**def (Peptide deformylase), Akkermansia muciniphila**

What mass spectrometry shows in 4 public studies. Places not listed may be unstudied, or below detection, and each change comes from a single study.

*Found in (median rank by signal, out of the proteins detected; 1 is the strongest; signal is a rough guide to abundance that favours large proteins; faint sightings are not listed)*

- cultured cells	no. 480 of 1400 (3 studies, 170 to 810)

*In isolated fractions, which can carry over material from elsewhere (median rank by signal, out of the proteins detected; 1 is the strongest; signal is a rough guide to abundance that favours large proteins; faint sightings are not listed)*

- cultured cells, extracellular vesicles	no. 110 of 1200 (1 study)

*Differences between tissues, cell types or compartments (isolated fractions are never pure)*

- secreted fractions of Akkermansia muciniphila culture medium; extracellular vesicles vs EV-free supernatant: 6.4x higher (n=3)